GER6 (Uncharacterized protein), Vitis vinifera

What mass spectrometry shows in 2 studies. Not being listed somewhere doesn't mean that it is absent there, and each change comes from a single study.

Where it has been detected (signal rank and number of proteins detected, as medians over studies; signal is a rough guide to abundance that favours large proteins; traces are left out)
- young leaf (Vitis vinifera with Grapevine red blotch virus)	rank 140 of 2400 (1 study)
- young leaf	rank 200 of 2400 (1 study)
- berry mesocarp	rank 510 of 1400 (1 study)
- leaf petiole	rank 930 of 3900 (1 study)
- leaf petiole (Vitis vinifera with Grapevine red blotch virus)	rank 1000 of 4000 (1 study)
- leaf (Vitis vinifera with Grapevine red blotch virus)	rank 1200 of 3000 (1 study)
- leaf	rank 1300 of 2900 (1 study)

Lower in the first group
- berry mesocarp of Niagara Rosada grapevine; veraison vs pre-veraison: 2× (n=3)
- berry mesocarp of Niagara Rosada grapevine; post-veraison vs pre-veraison: 2.2× (n=3)